Title: PP_4363 Sensor histidine kinase/response regulator in Pseudomonas putida [Q88EU0]

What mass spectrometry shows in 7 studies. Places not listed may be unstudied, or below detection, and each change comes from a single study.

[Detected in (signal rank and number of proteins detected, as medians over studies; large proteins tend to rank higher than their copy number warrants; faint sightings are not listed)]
cultured cells [rank 1200 of 2000 (5 studies, 1200 to 1500)]

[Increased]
1 g/L isoprenol vs glucose — Pseudomonas putida KT2440 wild-type cells carrying plasmid pTE518 — 2.5-fold (n=2)
24 h vs 8 h in tubes — Pseudomonas putida KT2440 engineered strain 2595 — 4.9-fold (n=3)
48 h vs 8 h in tubes — Pseudomonas putida KT2440 engineered strain 2595 — 7-fold (n=3)
CRISPRi PP_0368+PP_0751+PP_0812+PP_0815 vs control strain — Pseudomonas putida KT2440 CRISPRi strains engineered for isoprenol production — 3.7-fold (n=3)
CRISPRi PP_0368+PP_0812+PP_0813+PP_0815 vs control strain — Pseudomonas putida KT2440 CRISPRi strains engineered for isoprenol production — 3.1-fold (n=3)
CRISPRi PP_0813+PP_0814+PP_0815 vs control strain — Pseudomonas putida KT2440 CRISPRi strains engineered for isoprenol production — 4.4-fold (n=3)